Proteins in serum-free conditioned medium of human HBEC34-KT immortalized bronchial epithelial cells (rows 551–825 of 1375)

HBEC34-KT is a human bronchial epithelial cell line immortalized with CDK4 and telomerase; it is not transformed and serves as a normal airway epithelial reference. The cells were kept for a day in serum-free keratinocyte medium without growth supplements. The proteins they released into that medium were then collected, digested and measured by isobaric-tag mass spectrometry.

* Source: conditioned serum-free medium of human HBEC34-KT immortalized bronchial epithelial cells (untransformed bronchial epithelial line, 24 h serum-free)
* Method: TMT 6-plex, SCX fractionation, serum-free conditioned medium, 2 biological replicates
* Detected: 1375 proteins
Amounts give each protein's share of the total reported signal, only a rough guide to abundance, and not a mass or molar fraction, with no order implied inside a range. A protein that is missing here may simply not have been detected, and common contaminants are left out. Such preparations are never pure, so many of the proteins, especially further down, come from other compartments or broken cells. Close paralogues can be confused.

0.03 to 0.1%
Actin-like protein 6A (ACTL6A): known location: nucleus; Disintegrin and metalloproteinase domain-containing protein 15 (ADAM15): known location: endomembrane system and cell junction; Activator of 90 kDa heat shock protein ATPase homolog 1 (AHSA1): known location: cytoplasm and cytosol; V-type proton ATPase catalytic subunit A (ATP6V1A): known location: cytoplasm and cytosol; hypothetical protein LOC401115 (C4orf48); Voltage-dependent calcium channel subunit alpha-2/delta-1 (CACNA2D1): known location: membrane and cell membrane; Clusterin (CLU): known location: secreted and cytoplasm; Carboxypeptidase B2 (CPB2): known location: secreted; Dynactin subunit 1 (DCTN1): known location: cytoplasm and cytoskeleton; Epithelial discoidin domain-containing receptor 1 (DDR1): known location: cell membrane and secreted; ATP-dependent RNA helicase DDX1 (DDX1): known location: nucleus and cytoplasm; Endothelial differentiation-related factor 1 (EDF1): known location: cytoplasm and nucleus; EF-hand domain-containing protein D1 (EFHD1): known location: mitochondrion; Eukaryotic translation initiation factor 3 subunit I (EIF3I): known location: cytoplasm; ELAV-like protein 2 (ELAVL2); Beta-enolase (ENO3): known location: cytoplasm; Fibulin-1 (FBLN1): known location: secreted and extracellular space.
Peptidyl-prolyl cis-trans isomerase FKBP2 (FKBP2): known location: endoplasmic reticulum; Heterogeneous nuclear ribonucleoprotein L (HNRNPL): known location: nucleus and nucleoplasm; Integral membrane protein 2B (ITM2B): known location: Golgi and cell membrane; Lysyl-tRNA synthetase (KARS); Keratin, type I cytoskeletal 19 (KRT19); Lamin-B1 (LMNB1): known location: nucleus; Leucine-rich repeat flightless-interacting protein 1 (LRRFIP1): known location: nucleus and cytoplasm; Lipolysis-stimulated lipoprotein receptor (LSR): known location: cell membrane and cell junction; Microtubule-actin cross-linking factor 1, isoforms 1/2/3/5 (MACF1); DNA replication licensing factor MCM6 (MCM6): known location: nucleus and chromosome; Nicotinamide phosphoribosyltransferase (NAMPT): known location: nucleus and cytoplasm; cDNA FLJ25678 fis, clone TST04067, highly similar to PURINE NUCLEOSIDE PHOSPHORYLASE (NP); Nuclear protein localization protein 4 homolog (NPLOC4): known location: cytoplasm and cytosol; Neuropilin-1 (NRP1): known location: secreted and mitochondrion; Nuclear ubiquitous casein and cyclin-dependent kinase substrate 1 (NUCKS1): known location: nucleus and chromosome; Bifunctional phosphoribosylaminoimidazole carboxylase/phosphoribosylaminoimidazole succinocarboxamide synthetase (PAICS); 28 kDa heat- and acid-stable phosphoprotein (PDAP1).
PDZ and LIM domain protein 5 (PDLIM5): known location: postsynaptic density and presynapse; Prefoldin subunit 2 (PFDN2): known location: nucleus and cytoplasm; 6-phosphogluconolactonase (PGLS): known location: cytoplasm; Phosphoglucomutase-1 (PGM1): known location: cytoplasm; Procollagen-lysine,2-oxoglutarate 5-dioxygenase 1 (PLOD1): known location: rough endoplasmic reticulum membrane; Peroxiredoxin-4 (PRDX4): known location: cytoplasm and endoplasmic reticulum; Prostaglandin E synthase 3 (PTGES3): known location: cytoplasm; Sulfhydryl oxidase 2 (QSOX2): known location: membrane and secreted; Replication protein A 70 kDa DNA-binding subunit (RPA1): known location: nucleus and pml body; Large ribosomal subunit protein uL3 (RPL3): known location: nucleus and nucleolus; Small ribosomal subunit protein uS9 (RPS16): known location: cytoplasm and nucleus; Splicing factor 3A subunit 1 (SF3A1): known location: nucleus; Splicing factor 3A subunit 3 (SF3A3): known location: nucleus; Endophilin-A2 (SH3GL1): known location: cytoplasm and early endosome membrane; Na(+)/H(+) exchange regulatory cofactor NHE-RF1 (SLC9A3R1); Small nuclear ribonucleoprotein Sm D2 (SNRPD2): known location: cytoplasm and cytosol; Spermidine synthase (SRM).
Thyroid hormone receptor-associated protein 3 (THRAP3): known location: nucleus and nucleoplasm; Twinfilin-2 (TWF2): known location: cytoplasm and cytoskeleton; Thioredoxin-like protein 1 (TXNL1): known location: cytoplasm and nucleus; Thioredoxin reductase 1, cytoplasmic (TXNRD1): known location: cytoplasm and nucleus; UTP--glucose-1-phosphate uridylyltransferase (UGP2): known location: cytoplasm; Zinc finger protein 185 (ZNF185): known location: cytoplasm and cytoskeleton.

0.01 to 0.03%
Cytosolic acyl coenzyme A thioester hydrolase (ACOT7): known location: cytoplasm and cytosol; Disintegrin and metalloproteinase domain-containing protein 17 (ADAM17): known location: cell membrane; ADAMTS-like protein 2 (ADAMTSL2): known location: secreted; Alcohol dehydrogenase class-3 (ADH5): known location: cytoplasm; Adenosine kinase (ADK): known location: nucleus and cytoplasm; Aminoacyl tRNA synthase complex-interacting multifunctional protein 1 (AIMP1): known location: nucleus and cytoplasm; Adenylate kinase isoenzyme 1 (AK1): known location: cytoplasm; Angiopoietin-related protein 4 (ANGPTL4): known location: secreted and extracellular space; AP-1 complex subunit beta-1 (AP1B1): known location: Golgi and cytoplasmic vesicle; DNA repair nuclease/redox regulator APEX1 (APEX1): known location: nucleus and nucleolus; Apoptosis inhibitor 5 (API5): known location: nucleus and cytoplasm; N-terminal acetyltransferase complex ARD1 subunit homolog A (ARD1A); Actin-related protein 2/3 complex subunit 1A (ARPC1A): known location: cytoplasm and cytoskeleton; Actin-related protein 2/3 complex subunit 2 (ARPC2): known location: cytoplasm and cytoskeleton; Actin-related protein 2/3 complex subunit 4 (ARPC4/TTLL3): known location: cytoplasm and cytoskeleton; Bifunctional purine biosynthesis protein ATIC (ATIC): known location: cytoplasm and cytosol; Tyrosine-protein kinase receptor UFO (AXL): known location: cell membrane; Galactosylgalactosylxylosylprotein 3-beta-glucuronosyltransferase 3 (B3GAT3): known location: Golgi; Brain acid soluble protein 1 (BASP1): known location: cell membrane and cell projection; Biliverdin reductase A (BLVRA): known location: cytoplasm and cytosol; eIF5-mimic protein 2 (BZW1); UPF0587 protein C1orf123 (C1orf123); BRO1 domain-containing protein BROX (C1orf58); Complement C1r subcomponent (C1R): known location: secreted and cell surface; Phosphoserine aminotransferase (C8orf62).
Carbonic anhydrase-related protein (CA8); Calcium-binding protein 39 (CAB39): known location: cytoplasm; Cullin-associated NEDD8-dissociated protein 1 (CAND1): known location: cytoplasm and nucleus; F-actin-capping protein subunit alpha-2 (CAPZA2); Chromobox protein homolog 1 (CBX1): known location: nucleus; Chromobox protein homolog 5 (CBX5): known location: nucleus and chromosome; Protein CDV3 homolog (CDV3): known location: cytoplasm; Charged multivesicular body protein 1b (CHMP1B): known location: cytoplasm and cytosol; Charged multivesicular body protein 4b (CHMP4B): known location: cytoplasm and cytosol; Anamorsin (CIAPIN1): known location: cytoplasm and nucleus; Clathrin light chain A (CLTA): known location: cytoplasmic vesicle membrane and membrane; UMP-CMP kinase (CMPK1): known location: nucleus and cytoplasm; CCHC-type zinc finger nucleic acid binding protein (CNBP): known location: nucleus and cytoplasm; Calponin-2 (CNN2); Collagen alpha-1(I) chain (COL1A1): known location: secreted and extracellular space; Cartilage oligomeric matrix protein (COMP): known location: secreted and extracellular space; Coatomer subunit beta' (COPB2): known location: cytoplasm and cytosol; Coatomer subunit gamma (COPG); COP9 signalosome complex subunit 4 (COPS4): known location: cytoplasm and nucleus; Copine-1 (CPNE1): known location: nucleus and cytoplasm; Cleavage and polyadenylation specificity factor subunit 6 (CPSF6): known location: nucleus and nucleoplasm; Cysteine-rich protein 2 (CRIP2); Adapter molecule crk (CRK): known location: cytoplasm and cell membrane; Citrate synthase, mitochondrial (CS): known location: mitochondrion; Cold shock domain-containing protein E1 (CSDE1): known location: cytoplasm and stress granule.
Di-N-acetylchitobiase (CTBS): known location: lysosome; Cathepsin Z (CTSZ): known location: lysosome; Protein CutA (CUTA); Cytochrome c (CYCS): known location: mitochondrion; CYR61 protein (CYR61); Drebrin-like protein (DBNL): known location: cytoplasm and cytoskeleton; Protein DEK (DEK): known location: nucleus; Density-regulated protein (DENR): known location: cytoplasm; Dihydrolipoyl dehydrogenase, mitochondrial (DLD): known location: mitochondrion and nucleus; DnaJ homolog subfamily C member 8 (DNAJC8): known location: nucleus; DnaJ homolog subfamily C member 9 (DNAJC9): known location: nucleus and cytoplasm; Deoxyuridine 5'-triphosphate nucleotidohydrolase, mitochondrial (DUT): known location: nucleus and mitochondrion; Eukaryotic translation initiation factor 2A (EIF2A); Eukaryotic translation initiation factor 2 subunit 1 (EIF2S1): known location: cytoplasm and stress granule; Eukaryotic translation initiation factor 3 subunit F (EIF3F): known location: cytoplasm; Eukaryotic translation initiation factor 3 subunit G (EIF3G): known location: cytoplasm and nucleus; Eukaryotic translation initiation factor 3 subunit H (EIF3H): known location: cytoplasm; Eukaryotic translation initiation factor 4 gamma 1 (EIF4G1): known location: cytoplasm and nucleus; Eukaryotic translation initiation factor 5B (EIF5B): known location: cytoplasm; Ephrin type-B receptor 2 (EPHB2): known location: cell membrane and cell projection; Endoplasmic reticulum resident protein 44 (ERP44): known location: endoplasmic reticulum; S-formylglutathione hydrolase (ESD): known location: cytoplasm and cytoplasmic vesicle; Eukaryotic peptide chain release factor subunit 1 (ETF1): known location: cytoplasm; RNA-binding protein EWS (EWSR1): known location: nucleus and cytoplasm; Phenylalanine--tRNA ligase alpha subunit (FARSA): known location: cytoplasm.
Fumarate hydratase, mitochondrial (FH): known location: mitochondrion and cytoplasm; Leucine-rich repeat transmembrane protein FLRT3 (FLRT3): known location: cell membrane and presynaptic cell membrane; Ferritin light chain (FTL): known location: cytoplasmic vesicle and autophagosome; Ras GTPase-activating protein-binding protein 1 (G3BP1): known location: cytoplasm and cytosol; Trifunctional purine biosynthetic protein adenosine-3 (GART); Alpha-galactosidase A (GLA): known location: lysosome; Guanine nucleotide-binding protein G(s) subunit alpha isoforms XLas (GNAS); Guanine nucleotide-binding protein G(I)/G(S)/G(T) subunit beta-2 (GNB2): known location: cytoplasm and perinuclear region; Glypican-4 (GPC4): known location: cell membrane and secreted; Growth factor receptor-bound protein 2 (GRB2): known location: nucleus and cytoplasm; Glutamate-rich WD repeat-containing protein 1 (GRWD1): known location: nucleus and nucleolus; Eukaryotic peptide chain release factor GTP-binding subunit ERF3A (GSPT1); Glutathione reductase, mitochondrial (GSR): known location: mitochondrion and cytoplasm; Hydroxyacylglutathione hydrolase, mitochondrial (HAGH): known location: mitochondrion and cytoplasm; Hepatoma-derived growth factor-related protein 2 (HDGF2); Hepatoma-derived growth factor-related protein 3 (HDGFRP3); Histone H4 (HIST1H4J); Hexokinase-1 (HK1): known location: mitochondrion and cytoplasm; High mobility group protein HMG-I/HMG-Y (HMGA1): known location: nucleus and chromosome; Heterogeneous nuclear ribonucleoprotein A3 (HNRNPA3): known location: nucleus; Heterogeneous nuclear ribonucleoprotein H (HNRNPH1): known location: nucleus and nucleoplasm; Heterogeneous nuclear ribonucleoprotein M (HNRNPM): known location: nucleus and nucleolus; Insulin-like growth factor-binding protein 3 (IGFBP3): known location: secreted and nucleus; Insulin-like growth factor-binding protein 6 (IGFBP6): known location: secreted; Immunoglobulin superfamily member 8 (IGSF8): known location: cell membrane.
Inosine-5'-monophosphate dehydrogenase 2 (IMPDH2): known location: cytoplasm and nucleus; Septin-8 (IPI:IPI00022082.7); 14 kDa protein (IPI:IPI00179589.4); Putative uncharacterized protein (IPI:IPI00550731.2); Immunity-related GTPase family Q protein (IRGQ): known location: lysosome and cytoplasmic vesicle; Junctional adhesion molecule C (JAM3): known location: cell membrane and cell junction; KH domain-containing, RNA-binding, signal transduction-associated protein 1 (KHDRBS1): known location: nucleus and cytoplasm; Shootin-1 (KIAA1598); Lysosome-associated membrane glycoprotein 1 (LAMP1): known location: lysosome and endosome membrane; Lysosome-associated membrane glycoprotein 2 (LAMP2): known location: lysosome and endosome membrane; Cytosol aminopeptidase (LAP3): known location: cytoplasm; Beta-1,3-N-acetylglucosaminyltransferase lunatic fringe (LFNG): known location: Golgi; Leucine-rich repeat-containing protein 59 (LRRC59): known location: microsome membrane and endoplasmic reticulum; Latent-transforming growth factor beta-binding protein 1 (LTBP1): known location: secreted and extracellular space; Putative RNA-binding protein Luc7-like 2 (LUC7L2): known location: nucleus and nucleoplasm; Glycoprotein endo-alpha-1,2-mannosidase-like protein (MANEAL): known location: Golgi; Mitogen-activated protein kinase 1 (MAPK1): known location: cytoplasm and cytoskeleton; MARCKS-related protein (MARCKSL1): known location: cytoplasm and cytoskeleton; Matrin-3 (MATR3): known location: nucleus; Mesoderm development candidate 2 (MESDC2); Afadin (MLLT4); Matrix metalloproteinase-9 (MMP9): known location: secreted and extracellular space; Nascent polypeptide-associated complex subunit alpha (NACA); Neuronal growth regulator 1 (NEGR1): known location: cell membrane; Glycylpeptide N-tetradecanoyltransferase 1 (NMT1): known location: cytoplasm and cytosol.
Nucleolar and coiled-body phosphoprotein 1 (NOLC1): known location: nucleus and nucleolus; BOS complex subunit NOMO1 (NOMO1/NOMO3): known location: endoplasmic reticulum; Protein NOV homolog (NOV); Neurotensin/neuromedin N (NTS): known location: secreted and cytoplasmic vesicle; Obg-like ATPase 1 (OLA1): known location: cytoplasm and nucleus; Prolyl 4-hydroxylase subunit alpha-1 (P4HA1): known location: endoplasmic reticulum; Serine/threonine-protein kinase PAK 2 (PAK2): known location: cytoplasm and nucleus; Poly(rC)-binding protein 1 (PCBP1): known location: nucleus and cytoplasm; PEST proteolytic signal-containing nuclear protein (PCNP): known location: nucleus; ProSAAS (PCSK1N): known location: secreted and Golgi; Programmed cell death protein 6 (PDCD6): known location: endoplasmic reticulum and cytoplasmic vesicle; Platelet-derived growth factor D (PDGFD): known location: secreted; Astrocytic phosphoprotein PEA-15 (PEA15): known location: cytoplasm; Xaa-Pro dipeptidase (PEPD); Prefoldin subunit 6 (PFDN6); Phosphoacetylglucosamine mutase (PGM3); 5'-3' exonuclease PLD3 (PLD3): known location: endoplasmic reticulum and lysosome; Peptidyl-prolyl cis-trans isomerase H (PPIH): known location: nucleus and cytoplasm; Serine/threonine-protein phosphatase 2A catalytic subunit alpha isoform (PPP2CA): known location: cytoplasm and nucleus; Palmitoyl-protein thioesterase 1 (PPT1): known location: lysosome and secreted; Lysosomal Pro-X carboxypeptidase (PRCP): known location: lysosome; Thioredoxin-dependent peroxide reductase, mitochondrial (PRDX3): known location: mitochondrion and cytoplasm; Prolyl endopeptidase (PREP): known location: cytoplasm; cAMP-dependent protein kinase type I-alpha regulatory subunit (PRKAR1A): known location: cell membrane; Pre-mRNA-processing factor 19 (PRPF19): known location: nucleus and nucleoplasm.
PC4 and SFRS1-interacting protein (PSIP1): known location: nucleus; Proteasome subunit alpha type-2 (PSMA2): known location: cytoplasm and nucleus; Proteasome subunit beta type-5 (PSMB5): known location: cytoplasm and nucleus; Proteasome subunit beta type-7 (PSMB7): known location: cytoplasm and nucleus; 26S proteasome regulatory subunit 6B (PSMC4): known location: cytoplasm and nucleus; 26S proteasome regulatory subunit 10B (PSMC6): known location: cytoplasm and nucleus; 26S proteasome non-ATPase regulatory subunit 9 (PSMD9); Proteasome activator complex subunit 3 (PSME3): known location: nucleus and cytoplasm; Prothymosin alpha (PTMA): known location: nucleus; Receptor-type tyrosine-protein phosphatase zeta (PTPRZ1): known location: cell membrane and secreted; Glycogen phosphorylase, brain form (PYGB); Ras-related protein Rab-11B (RAB11B): known location: recycling endosome membrane and cytoplasmic vesicle; Ras-related protein Rab-7a (RAB7A): known location: cytoplasmic vesicle and phagosome membrane; RNA-binding protein Raly (RALY): known location: nucleus; Ran-specific GTPase-activating protein (RANBP1); Ran GTPase-activating protein 1 (RANGAP1): known location: cytoplasm and nucleus; Ras-related protein Rap-1b (RAP1B): known location: cell membrane and cytoplasm; RNA-binding protein 8A (RBM8A): known location: nucleus and cytoplasm; Large ribosomal subunit protein eL14 (RPL14): known location: cytoplasm; Large ribosomal subunit protein uL22 (RPL17): known location: cytoplasm; Ribosomal protein uL24-like (RPL26L1); Large ribosomal subunit protein eL27 (RPL27): known location: cytoplasm and cytosol; Large ribosomal subunit protein eL28 (RPL28): known location: cytoplasm; Large ribosomal subunit protein eL30 (RPL30): known location: cytoplasm; Large ribosomal subunit protein eL33 (RPL35A): known location: cytoplasm.
Large ribosomal subunit protein uL4 (RPL4): known location: cytoplasm; Large ribosomal subunit protein eL6 (RPL6): known location: cytoplasm and cytosol; Large ribosomal subunit protein uL30 (RPL7): known location: cytoplasm; Large ribosomal subunit protein eL8 (RPL7A): known location: cytoplasm; Large ribosomal subunit protein uL2 (RPL8): known location: cytoplasm; Regulation of nuclear pre-mRNA domain-containing protein 1B (RPRD1B): known location: nucleus; Small ribosomal subunit protein eS10 (RPS10): known location: cytoplasm and nucleus; Small ribosomal subunit protein uS11 (RPS14): known location: cytoplasm and nucleus; Small ribosomal subunit protein eS21 (RPS21): known location: cytoplasm and cytosol; Small ribosomal subunit protein uS12 (RPS23): known location: cytoplasm and cytosol; Ribosome-binding protein 1 (RRBP1): known location: endoplasmic reticulum; Protein S100-A16 (S100A16): known location: nucleus and nucleolus; SUMO-activating enzyme subunit 1 (SAE1): known location: nucleus; Seryl-tRNA synthetase, cytoplasmic (SARS); Semaphorin-3C (SEMA3C): known location: secreted; Seizure protein 6 homolog (SEZ6): known location: cell membrane; Splicing factor 3B subunit 3 (SF3B3): known location: nucleus; Splicing factor, arginine/serine-rich 2 (SFRS2); Splicing factor, arginine/serine-rich 3 (SFRS3); Splicing factor, arginine/serine-rich 4 (SFRS4); Splicing factor, arginine/serine-rich 7 (SFRS7); Small glutamine-rich tetratricopeptide repeat-containing protein alpha (SGTA): known location: cytoplasm and nucleus; Zinc transporter ZIP10 (SLC39A10): known location: cell membrane and apical cell membrane; U1 small nuclear ribonucleoprotein 70 kDa (SNRNP70): known location: nucleus and nucleoplasm; Small nuclear ribonucleoprotein G (SNRPG): known location: cytoplasm and cytosol.
Sorting nexin-12 (SNX12): known location: membrane; Sorbitol dehydrogenase (SORD): known location: mitochondrion and cell projection; Activated RNA polymerase II transcriptional coactivator p15 (SUB1): known location: nucleus; Protein SGT1 homolog (SUGT1): known location: cytoplasm and nucleus; Transgelin-3 (TAGLN3); THO complex 4 (THOC4); TIP41-like protein (TIPRL): known location: cytoplasm; 60 kDa SS-A/Ro ribonucleoprotein (TROVE2); Translin-associated protein X (TSNAX): known location: cytoplasm and perinuclear region; Tubulin beta chain (TUBB): known location: cytoplasm and cytoskeleton; Ubiquitin-associated protein 2-like (UBAP2L): known location: nucleus and chromosome; SUMO-conjugating enzyme UBC9 (UBE2I): known location: nucleus and cytoplasm; NEDD8-conjugating enzyme Ubc12 (UBE2M); Ubiquitin-conjugating enzyme E2 N (UBE2N): known location: nucleus and cytoplasm; Ubiquitin-conjugating enzyme E2 variant 1 (UBE2V1): known location: nucleus; Regulator of nonsense transcripts 1 (UPF1): known location: cytoplasm and p-body; Uroporphyrinogen decarboxylase (UROD): known location: cytoplasm and cytosol; Very low-density lipoprotein receptor (VLDLR): known location: cell membrane and membrane.